Canis lupus TLN1, Talin 1

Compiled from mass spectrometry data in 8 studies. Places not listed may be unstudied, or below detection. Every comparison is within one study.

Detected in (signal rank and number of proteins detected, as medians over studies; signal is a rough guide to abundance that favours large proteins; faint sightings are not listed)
• mammary tumor | #100 of 2000 (1 study)
• SI-6 cells (Canis lupus familiaris with Influenza A virus) | #100 of 1300 (1 study)
• MDCK cells (Canis lupus familiaris with Influenza A virus) | #110 of 1300 (1 study)
• endothelial colony-forming cells | #260 of 7200 (1 study)

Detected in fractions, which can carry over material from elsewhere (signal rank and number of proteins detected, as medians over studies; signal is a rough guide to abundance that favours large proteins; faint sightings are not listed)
• MDCK cells, extracellular vesicles | #42 of 780 (1 study)
• adipose-derived mesenchymal stem cells, culture medium | #38 of 580 (2 studies, 20 to 56)
• dog uterine stromal cells, extracellular vesicles | #560 of 2200 (1 study)
• jejunum, mucus | #800 of 3500 (1 study)
• duodenum, mucus | #870 of 3300 (1 study)